Peptidyl-glycine alpha-amidating monooxygenase (PAM), Bos taurus [P10731]

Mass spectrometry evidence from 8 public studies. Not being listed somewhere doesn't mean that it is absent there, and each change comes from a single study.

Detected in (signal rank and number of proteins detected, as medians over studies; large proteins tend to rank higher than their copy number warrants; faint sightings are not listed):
arcuate nucleus — no. 530 of 4300 (1 study)
vitreous humor — no. 430 of 1200 (1 study)
anterior pituitary — no. 1000 of 3800 (1 study)
testis — no. 1100 of 4400 (1 study)
sperm — no. 1200 of 2500 (1 study)
granulosa cells — no. 2100 of 4100 (1 study)

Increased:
culture medium of knee articular cartilage explants from 1-2-week-old calves | mechanical injury vs uninjured | 1.6x (n=3)

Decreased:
culture medium of knee articular cartilage explants from 1-2-week-old calves | TNFα/IL-6/sIL-6R cytokines vs untreated | 2.4x (n=3)
small extracellular vesicles isolated by ultracentrifugation from foetal bovine serum | heat inactivation after EV depletion vs heat inactivation before EV depletion | 1.9x (n=3)